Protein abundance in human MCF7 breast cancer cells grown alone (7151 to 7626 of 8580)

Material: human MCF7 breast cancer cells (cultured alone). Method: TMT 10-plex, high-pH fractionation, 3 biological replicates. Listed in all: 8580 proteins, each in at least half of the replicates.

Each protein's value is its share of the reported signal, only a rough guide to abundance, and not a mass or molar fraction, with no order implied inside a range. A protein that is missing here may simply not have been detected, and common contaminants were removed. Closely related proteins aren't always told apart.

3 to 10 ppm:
symbol,name
ABHD17A,Alpha/beta hydrolase domain-containing protein 17A
ABHD3,Phospholipase ABHD3
ABHD5,1-acylglycerol-3-phosphate O-acyltransferase ABHD5
ACYP2,Acylphosphatase-2
ADA,Adenosine deaminase
ADAMTS19,A disintegrin and metalloproteinase with thrombospondin motifs 19
ADCY3,Adenylate cyclase type 3
ADCY6,Adenylate cyclase type 6
AEN,Apoptosis-enhancing nuclease
AES,Amino-terminal enhancer of split
AFG1L,AFG1-like ATPase
AKAP5,A-kinase anchor protein 5
ALG3,"Dol-P-Man:Man(5)GlcNAc(2)-PP-Dol alpha-1,3-mannosyltransferase"
ALKBH7,"Alpha-ketoglutarate-dependent dioxygenase alkB homolog 7, mitochondrial"
ANAPC13,Anaphase-promoting complex subunit 13
ANGEL1,Protein angel homolog 1
ANKH,Mineralization regulator ANKH
ANKRD12,Ankyrin repeat domain-containing protein 12
ANKRD46,Ankyrin repeat domain-containing protein 46
ANTXR1,Anthrax toxin receptor 1
AP4S1,AP-4 complex subunit sigma-1
APOD,Apolipoprotein D
AREL1,Apoptosis-resistant E3 ubiquitin protein ligase 1
ARHGAP19,Rho GTPase-activating protein 19
ARHGAP32,Rho GTPase-activating protein 32
ARHGAP44,Rho GTPase-activating protein 44
ARL2BP,ADP-ribosylation factor-like protein 2-binding protein
ARSA,Arylsulfatase A
ARSB,Arylsulfatase B
ASB9,Ankyrin repeat and SOCS box protein 9
ATP13A2,Polyamine-transporting ATPase 13A2
ATXN1,Ataxin-1
B4E1Z4,Complement C2
B4GALT3,"Beta-1,4-galactosyltransferase 3"
BACE2,Beta-secretase 2
BAG4,BAG family molecular chaperone regulator 4
BAK1,Bcl-2 homologous antagonist/killer
BTBD10,BTB/POZ domain-containing protein 10
BUB1,Mitotic checkpoint serine/threonine-protein kinase BUB1
C12orf66,UPF0536 protein C12orf66
C14orf119,Uncharacterized protein C14orf119
C1orf167,Uncharacterized protein C1orf167
C1orf174,UPF0688 protein C1orf174
C8orf76,Uncharacterized protein C8orf76
C9orf40,Uncharacterized protein C9orf40
CA8,Carbonic anhydrase-related protein
CALHM2,Calcium homeostasis modulator protein 2
CASP4,Caspase-4
CASTOR1,Cytosolic arginine sensor for mTORC1 subunit 1
CASTOR2,Cytosolic arginine sensor for mTORC1 subunit 2
CBARP,Voltage-dependent calcium channel beta subunit-associated regulatory protein
CBFA2T3,Protein CBFA2T3
CBLB,E3 ubiquitin-protein ligase CBL-B
CCDC157,Coiled-coil domain-containing protein 157
CCDC71,Coiled-coil domain-containing protein 71
CCNDBP1,Cyclin-D1-binding protein 1
CCNE1,G1/S-specific cyclin-E1
CCNQ,Cyclin-Q
CCNY,Cyclin-Y
CD274,Programmed cell death 1 ligand 1
CDC26,Anaphase-promoting complex subunit CDC26
CDC42EP2,Cdc42 effector protein 2
CDC6,Cell division control protein 6 homolog
CDCA7L,Cell division cycle-associated 7-like protein
CDCP1,CUB domain-containing protein 1
CEP104,Centrosomal protein of 104 kDa
CEP128,Centrosomal protein of 128 kDa
CEP290,Centrosomal protein of 290 kDa
CEP68,Centrosomal protein of 68 kDa
CEP83,Centrosomal protein of 83 kDa
CERK,Ceramide kinase
CHAC2,Glutathione-specific gamma-glutamylcyclotransferase 2
CHD5,Chromodomain-helicase-DNA-binding protein 5
CHKB,Choline/ethanolamine kinase
CHST12,Carbohydrate sulfotransferase 12
CHTF8,Chromosome transmission fidelity protein 8 homolog
CKAP2L,Cytoskeleton-associated protein 2-like
CLK2,Dual specificity protein kinase CLK2
CLN8,Protein CLN8
CMTM3,CKLF-like MARVEL transmembrane domain-containing protein 3
CNNM1,Metal transporter CNNM1
COL13A1,Collagen alpha-1(XIII) chain
COMTD1,Catechol O-methyltransferase domain-containing protein 1
COQ4,"Ubiquinone biosynthesis protein COQ4 homolog, mitochondrial"
CPM,Carboxypeptidase M
CRACR2A,EF-hand calcium-binding domain-containing protein 4B
CREB3L4,Cyclic AMP-responsive element-binding protein 3-like protein 4
CREBZF,CREB/ATF bZIP transcription factor
CRTC1,CREB-regulated transcription coactivator 1
CRY2,Cryptochrome-2
CSNK1E,Casein kinase I isoform epsilon
CSPP1,Centrosome and spindle pole-associated protein 1
CUL9,Cullin-9
CYLD,Ubiquitin carboxyl-terminal hydrolase CYLD
CYP2J2,Cytochrome P450 2J2
DAB2IP,Disabled homolog 2-interacting protein
DCAF10,DDB1- and CUL4-associated factor 10
DCAF6,DDB1- and CUL4-associated factor 6
DCLRE1B,5' exonuclease Apollo
DCTD,Deoxycytidylate deaminase
DDHD2,Triacylglycerol hydrolase DDHD2
DEDD,"Death effector domain containing, isoform CRA_b"
DGKA,Diacylglycerol kinase alpha
DGKQ,Diacylglycerol kinase theta
DHDDS,Dehydrodolichyl diphosphate synthase complex subunit DHDDS
DNAJC12,DnaJ homolog subfamily C member 12
DOK1,Docking protein 1
DPY19L1,Protein C-mannosyl-transferase DPY19L1
DPYSL4,Dihydropyrimidinase-related protein 4
DSTYK,Dual serine/threonine and tyrosine protein kinase
DTL,Denticleless protein homolog
E2F6,Transcription factor E2F6
E2F7,Transcription factor E2F7
E2F8,Transcription factor E2F8
EGFL7,Epidermal growth factor-like protein 7
ELK4,ETS domain-containing protein Elk-4
ELP5,Elongator complex protein 5
EPHB3,Ephrin type-B receptor 3
EPHX2,Bifunctional epoxide hydrolase 2
ESR1,Estrogen receptor
ETV3,ETS translocation variant 3
EVI5L,EVI5-like protein
FADS3,Fatty acid desaturase 3
FAM168A,Protein FAM168A
FAM169A,Soluble lamin-associated protein of 75 kDa
FAM174B,Membrane protein FAM174B
FAM241B,Protein FAM241B
FANCL,E3 ubiquitin-protein ligase FANCL
FBXL3,F-box/LRR-repeat protein 3
FBXL8,F-box/LRR-repeat protein 8
FBXO5,F-box only protein 5
FBXW9,F-box/WD repeat-containing protein 9
FDX2,"Ferredoxin-2, mitochondrial"
FEM1A,Protein fem-1 homolog A
FGD3,"FYVE, RhoGEF and PH domain-containing protein 3"
FKRP,Ribitol 5-phosphate transferase FKRP
FNTB,Protein farnesyltransferase subunit beta
FOXJ2,Forkhead box protein J2
FRRS1,Ferric-chelate reductase 1
FSD1,Fibronectin type III and SPRY domain-containing protein 1
GAB1,GRB2-associated-binding protein 1
GALNT14,Polypeptide N-acetylgalactosaminyltransferase 14
GAS2L3,GAS2-like protein 3
GCH1,GTP cyclohydrolase 1
GLMP,Glycosylated lysosomal membrane protein
GLRX2,"Glutaredoxin-2, mitochondrial"
GPBP1,"GC-rich promoter binding protein 1, isoform CRA_c"
GPBP1L1,Vasculin-like protein 1
GPSM2,G-protein-signaling modulator 2
GRB10,Growth factor receptor-bound protein 10
GSDME,Gasdermin-E
GTF2A1,Transcription initiation factor IIA subunit 1
HDAC11,Histone deacetylase 11
HDAC4,Histone deacetylase 4
HEMK2,Methyltransferase HEMK2
HERC3,Probable E3 ubiquitin-protein ligase HERC3
HIGD2A,"HIG1 domain family member 2A, mitochondrial"
HIVEP2,Transcription factor HIVEP2
HOXC13,Homeobox protein Hox-C13
HS6ST2,Heparan-sulfate 6-O-sulfotransferase 2
HSP90AB3P,Putative heat shock protein HSP 90-beta-3
ICOSLG,ICOS ligand
IDUA,Alpha-L-iduronidase
IFNAR1,Interferon alpha/beta receptor 1
IFRD1,Interferon-related developmental regulator 1
IFT20,Intraflagellar transport protein 20 homolog
IFT52,Intraflagellar transport protein 52 homolog
IGFBP7,Insulin-like growth factor-binding protein 7
IGSF8,Immunoglobulin superfamily member 8
ILRUN,Protein ILRUN
IMPA2,Inositol monophosphatase 2
INO80C,INO80 complex subunit C
INTS6L,Integrator complex subunit 6-like
IRF2,Interferon regulatory factor 2
ITPKB,Inositol-trisphosphate 3-kinase B
JADE3,Protein Jade-3
KAT14,Cysteine-rich protein 2-binding protein
KATNAL1,Katanin p60 ATPase-containing subunit A-like 1
KCNK1,Potassium channel subfamily K member 1
KCNK6,Potassium channel subfamily K member 6
KCNN4,Intermediate conductance calcium-activated potassium channel protein 4
KCTD21,BTB/POZ domain-containing protein KCTD21
KIAA0513,Uncharacterized protein KIAA0513
KIAA0930,Uncharacterized protein KIAA0930
KIF1B,Kinesin-like protein KIF1B
KIF5A,Kinesin heavy chain isoform 5A
KIFC3,Kinesin-like protein KIFC3
KXD1,KxDL motif-containing protein 1
LARP1B,La-related protein 1B
LIN37,Protein lin-37 homolog
LIN7A,Protein lin-7 homolog A
LIN9,Protein lin-9 homolog
LIPT2,"Octanoyl-[acyl-carrier-protein]:protein N-octanoyltransferase LIPT2, mitochondrial"
LMF1,Lipase maturation factor 1
LRP11,Low-density lipoprotein receptor-related protein 11
LRRC42,Leucine-rich repeat-containing protein 42
LSM11,U7 snRNA-associated Sm-like protein LSm11
LTBR,Tumor necrosis factor receptor superfamily member 3
LYRM1,LYR motif-containing protein 1
MACIR,Macrophage immunometabolism regulator
MAFF,Transcription factor MafF
MANEA,"Glycoprotein endo-alpha-1,2-mannosidase"
MAP2K5,Dual specificity mitogen-activated protein kinase kinase 5
MAP3K1,Mitogen-activated protein kinase kinase kinase 1
MAP3K11,Mitogen-activated protein kinase kinase kinase 11
MAP3K6,Mitogen-activated protein kinase kinase kinase 6
MAP4K2,Mitogen-activated protein kinase kinase kinase kinase 2
MAPKAPK5,MAP kinase-activated protein kinase 5
MARCHF6,E3 ubiquitin-protein ligase MARCHF6
MARF1,Meiosis regulator and mRNA stability factor 1
MARVELD3,MARVEL domain-containing protein 3
MBD6,Methyl-CpG-binding domain protein 6
MCC,Colorectal mutant cancer protein
MCOLN2,Mucolipin-2
ME3,"NADP-dependent malic enzyme, mitochondrial"
MECOM,Histone-lysine N-methyltransferase MECOM
MED25,Mediator of RNA polymerase II transcription subunit 25
MED28,Mediator of RNA polymerase II transcription subunit 28
MED30,Mediator of RNA polymerase II transcription subunit 30
MFSD9,Major facilitator superfamily domain-containing protein 9
MGST3,Microsomal glutathione S-transferase 3
MICA,MHC class I polypeptide-related sequence A
MICB,MHC class I polypeptide-related sequence B
MID1,E3 ubiquitin-protein ligase Midline-1
MID1IP1,Mid1-interacting protein 1
MITD1,MIT domain-containing protein 1
MLST8,Target of rapamycin complex subunit LST8
MOSPD1,Motile sperm domain-containing protein 1
MPV17L2,Mpv17-like protein 2
MPZL3,Myelin protein zero-like protein 3
MRC2,C-type mannose receptor 2
MRPL23,Large ribosomal subunit protein uL23m
MSL3B,MSL complex subunit 3B
MSX2,Homeobox protein MSX-2
MT1G,Metallothionein-1G
MTBP,Mdm2-binding protein
MTERF2,"Transcription termination factor 2, mitochondrial"
MTMR10,Myotubularin-related protein 10
MTRF1,"Peptide chain release factor 1, mitochondrial"
MZT2A,Mitotic-spindle organizing protein 2A
N4BP2,NEDD4-binding protein 2
NAV1,Neuron navigator 1
NDOR1,NADPH-dependent diflavin oxidoreductase 1
NDRG4,Protein NDRG4
NECAP2,Adaptin ear-binding coat-associated protein 2
NFIL3,Nuclear factor interleukin-3-regulated protein
NFKBIL1,NF-kappa-B inhibitor-like protein 1
NHS,Actin remodeling regulator NHS
NINJ1,Ninjurin-1
NKIRAS1,NF-kappa-B inhibitor-interacting Ras-like protein 1
NOMO1,Nodal modulator 1
NRGN,Neurogranin
NUDT18,8-oxo-dGDP phosphatase NUDT18
NUMBL,Numb-like protein
OGG1,N-glycosylase/DNA lyase
ORAI1,Calcium release-activated calcium channel protein 1
ORMDL2,ORM1-like protein 2
OTUD3,OTU domain-containing protein 3
OXLD1,Oxidoreductase-like domain-containing protein 1
P3H2,Prolyl 3-hydroxylase 2
PAAT,ATPase PAAT
PAGR1,PAXIP1-associated glutamate-rich protein 1
PANK3,Pantothenate kinase 3
PASK,PAS domain-containing serine/threonine-protein kinase
PAX9,Paired box protein Pax-9
PBLD,Phenazine biosynthesis-like domain-containing protein
PBX1,Pre-B-cell leukemia transcription factor 1
PCDH10,Protocadherin-10
PCDHGC3,Protocadherin gamma-C3
PCGF2,Polycomb group RING finger protein 2
PCGF3,Polycomb group RING finger protein 3
PCGF5,Polycomb group RING finger protein 5
PCSK6,Proprotein convertase subtilisin/kexin type 6
PDCD7,Programmed cell death protein 7
PDZD11,PDZ domain-containing protein 11
PEDS1,Plasmanylethanolamine desaturase 1
PEX6,Peroxisomal ATPase PEX6
PHACTR1,Phosphatase and actin regulator 1
PHLDA1,Pleckstrin homology-like domain family A member 1
PHLDA2,Pleckstrin homology-like domain family A member 2
PIGM,"GPI alpha-1,4-mannosyltransferase I, catalytic subunit"
PIP5K1C,Phosphatidylinositol 4-phosphate 5-kinase type-1 gamma
PLA2G4A,Cytosolic phospholipase A2
PLAAT3,Phospholipase A and acyltransferase 3
PLEK2,Pleckstrin-2
PLEKHA3,Pleckstrin homology domain-containing family A member 3
PLEKHO2,Pleckstrin homology domain-containing family O member 2
PLPP3,Phospholipid phosphatase 3
PLSCR3,Phospholipid scramblase 3
PMEPA1,Protein TMEPAI
PNPLA2,Patatin-like phospholipase domain-containing protein 2
POLR2I,DNA-directed RNA polymerase II subunit RPB9
POLR2M,"DNA-directed RNA polymerase II subunit GRINL1A, isoforms 4/5"
POM121C,Nuclear envelope pore membrane protein POM 121C
POMP,Proteasome maturation protein
PPP1R9A,Neurabin-1
PPP2R3C,Serine/threonine-protein phosphatase 2A regulatory subunit B'' subunit gamma
PPRC1,Peroxisome proliferator-activated receptor gamma coactivator-related protein 1
PRPF40B,"PRP40 pre-mRNA processing factor 40 homolog B (Yeast), isoform CRA_a"
PRR15,Proline-rich protein 15
PRR15L,Proline-rich protein 15-like protein
PRXL2B,Prostamide/prostaglandin F synthase
PSRC1,Proline/serine-rich coiled-coil protein 1
PTDSS2,Phosphatidylserine synthase 2
PTEN,"Phosphatidylinositol 3,4,5-trisphosphate 3-phosphatase and dual-specificity protein phosphatase PTEN"
PTK6,Protein-tyrosine kinase 6
PXK,PX domain-containing protein kinase-like protein
PYROXD1,Pyridine nucleotide-disulfide oxidoreductase domain-containing protein 1
RAB11FIP4,Rab11 family-interacting protein 4
RAB28,Ras-related protein Rab-28
RAB2B,Ras-related protein Rab-2B
RABIF,Guanine nucleotide exchange factor MSS4
RASA3,Ras GTPase-activating protein 3
RCCD1,RCC1 domain-containing protein 1
RCHY1,RING finger and CHY zinc finger domain-containing protein 1
RELB,Transcription factor RelB
RFX3,Transcription factor RFX3
RFXAP,Regulatory factor X-associated protein
RGS12,Regulator of G-protein signaling 12
RLIM,E3 ubiquitin-protein ligase RLIM
RNASEH2C,Ribonuclease H2 subunit C
RNF220,E3 ubiquitin-protein ligase RNF220
RNPC3,RNA-binding region-containing protein 3
ROGDI,Protein rogdi homolog
RUFY3,Protein RUFY3
S100PBP,S100P-binding protein
S1PR3,Sphingosine 1-phosphate receptor 3
SC5D,Lathosterol oxidase
SCNM1,Sodium channel modifier 1
SCUBE2,"Signal peptide, CUB and EGF-like domain-containing protein 2"
SDC2,Syndecan-2
SDCCAG8,Serologically defined colon cancer antigen 8
SEMA4B,Semaphorin-4B
SENP2,Sentrin-specific protease 2
SERINC5,Serine incorporator 5
SERPINA5,Plasma serine protease inhibitor
SESN2,Sestrin-2
SETD6,N-lysine methyltransferase SETD6
SGCE,Epsilon-sarcoglycan
SGK3,Serine/threonine-protein kinase Sgk3
SH2D3A,SH2 domain-containing protein 3A
SHH,Sonic hedgehog protein
SLC10A3,P3 protein
SLC16A6,Monocarboxylate transporter 7
SLC1A4,Neutral amino acid transporter A
SLC22A17,Solute carrier family 22 member 17
SLC22A23,Solute carrier family 22 member 23
SLC22A5,Organic cation/carnitine transporter 2
SLC23A2,Solute carrier family 23 member 2
SLC25A35,Solute carrier family 25 member 35
SLC25A36,Solute carrier family 25 member 36
SLC25A44,Solute carrier family 25 member 44
SLC38A7,Sodium-coupled neutral amino acid transporter 7
SLC41A3,Solute carrier family 41 member 3
SLC49A4,Solute carrier family 49 member 4
SLC4A10,Sodium-driven chloride bicarbonate exchanger
SLC52A2,"Solute carrier family 52, riboflavin transporter, member 2"
SLC66A3,Solute carrier family 66 member 3
SLC7A6,Y+L amino acid transporter 2
SLC9A2,Sodium/hydrogen exchanger 2
SLCO3A1,Solute carrier organic anion transporter family member 3A1
SLX4IP,Protein SLX4IP
SMAD1,Mothers against decapentaplegic homolog 1
SMARCD3,SWI/SNF-related matrix-associated actin-dependent regulator of chromatin subfamily D member 3
SMIM7,Small integral membrane protein 7
SNAP47,Synaptosomal-associated protein 47
SNX10,Sorting nexin-10
SPATA2L,Spermatogenesis-associated protein 2-like protein
SPRY4,Protein sprouty homolog 4
SRCIN1,SRC kinase-signaling inhibitor 1
SRF,Serum response factor
SSBP3,Single-stranded DNA-binding protein 3
SSNA1,Microtubule nucleation factor SSNA1
ST8SIA6,"Alpha-2,8-sialyltransferase 8F"
STARD13,StAR-related lipid transfer protein 13
STK33,Serine/threonine-protein kinase 33
STON2,Stonin-2
STX16,Syntaxin-16
SUMF1,Sulfatase-modifying factor 1
SUPT4H1,Transcription elongation factor SPT4
SYDE2,Rho GTPase-activating protein SYDE2
SYNPO,Synaptopodin
SZT2,KICSTOR complex protein SZT2
TAF13,Transcription initiation factor TFIID subunit 13
TATDN2,3'-5' RNA nuclease TATDN2
TBC1D20,TBC1 domain family member 20
TBC1D22B,TBC1 domain family member 22B
TCAF2,TRPM8 channel-associated factor 2
TDG,G/T mismatch-specific thymine DNA glycosylase
TEAD4,Transcriptional enhancer factor TEF-3
TEDC2,Tubulin epsilon and delta complex protein 2
TERF1,Telomeric repeat-binding factor 1
TFPI,Tissue factor pathway inhibitor
TGFBR1,TGF-beta receptor type-1
TIAM1,Rho guanine nucleotide exchange factor TIAM1
TM2D1,"TM2 domain containing 1, isoform CRA_c"
TM7SF3,Transmembrane 7 superfamily member 3
TMEM120A,Transmembrane protein 120A
TMEM143,Transmembrane protein 143
TMEM39B,Transmembrane protein 39B
TMEM45B,Transmembrane protein 45B
TMEM62,Transmembrane protein 62
TMEM68,DGAT1/2-independent enzyme synthesizing storage lipids
TMEM9,Transmembrane protein 9
TMPRSS2,Transmembrane protease serine 2
TMTC4,Protein O-mannosyl-transferase TMTC4
TNFRSF10B,Tumor necrosis factor receptor superfamily member 10B
TNFRSF1A,Tumor necrosis factor receptor superfamily member 1A
TNIP2,TNFAIP3-interacting protein 2
TOMM7,Mitochondrial import receptor subunit TOM7 homolog
TOPORS,E3 ubiquitin-protein ligase Topors
TPPP3,Tubulin polymerization-promoting protein family member 3
TPRA1,Transmembrane protein adipocyte-associated 1
TRAF3,TNF receptor-associated factor 3
TRAF3IP2,E3 ubiquitin ligase TRAF3IP2
TRAF6,TNF receptor-associated factor 6
TRAIP,E3 ubiquitin-protein ligase TRAIP
TRIM39-RPP21,Protein TRIM39-RPP21
TRIM65,E3 ubiquitin-protein ligase TRIM65
TRIML2,Probable E3 ubiquitin-protein ligase TRIML2
TROAP,Tastin
TTLL5,Tubulin polyglutamylase TTLL5
TUBAL3,Tubulin alpha chain-like 3
TWSG1,Twisted gastrulation protein homolog 1
TXNDC15,Thioredoxin domain-containing protein 15
UBBP4,Protein UBBP4
UBE2D1,Ubiquitin-conjugating enzyme E2 D1
UBE2E3,Ubiquitin-conjugating enzyme E2 E3
UBXN8,UBX domain-containing protein 8
UNC93B1,Protein unc-93 homolog B1
UQCC4,Ubiquinol-cytochrome c reductase complex assembly factor 4
USP35,Ubiquitin carboxyl-terminal hydrolase 35
USP43,Ubiquitin carboxyl-terminal hydrolase 43
USP46,Ubiquitin carboxyl-terminal hydrolase 46
USP54,Ubiquitin carboxyl-terminal hydrolase 54
UVSSA,UV-stimulated scaffold protein A
VAMP4,Vesicle-associated membrane protein 4
VPS54,Vacuolar protein sorting-associated protein 54
WDFY2,WD repeat and FYVE domain-containing protein 2
WDFY3,WD repeat and FYVE domain-containing protein 3
WRAP73,WD repeat-containing protein WRAP73
WWC2,Protein WWC2
YIPF5,Protein YIPF5
YPEL5,Protein yippee-like 5
ZBTB3,Zinc finger and BTB domain-containing protein 3
ZBTB4,Zinc finger and BTB domain-containing protein 4
ZFAND2B,AN1-type zinc finger protein 2B
ZFAND6,AN1-type zinc finger protein 6
ZFP36L1,mRNA decay activator protein ZFP36L1
ZFP36L2,mRNA decay activator protein ZFP36L2
ZKSCAN8,Zinc finger protein with KRAB and SCAN domains 8
ZNF121,Zinc finger protein 121
ZNF16,Zinc finger protein 16
ZNF160,Zinc finger protein 160
ZNF250,Zinc finger protein 250
ZNF263,Zinc finger protein 263
ZNF275,Zinc finger protein 275
ZNF282,Zinc finger protein 282
ZNF3,Zinc finger protein 3
ZNF367,Zinc finger protein 367
ZNF385A,Zinc finger protein 385A
ZNF43,Zinc finger protein 43
ZNF446,Zinc finger protein 446
ZNF480,Zinc finger protein 480
ZNF490,Zinc finger protein 490
ZNF507,ZNF507 protein
ZNF561,Zinc finger protein 561
ZNF646,Zinc finger protein 646
ZNF664,Zinc finger protein 664
ZNF675,Zinc finger protein 675
ZNF688,Zinc finger protein 688
ZNF771,Zinc finger protein 771
ZNF865,Zinc finger protein 865
ZNRF2,E3 ubiquitin-protein ligase ZNRF2
ZRANB3,DNA annealing helicase and endonuclease ZRANB3
ZRSR2,U2 small nuclear ribonucleoprotein auxiliary factor 35 kDa subunit-related protein 2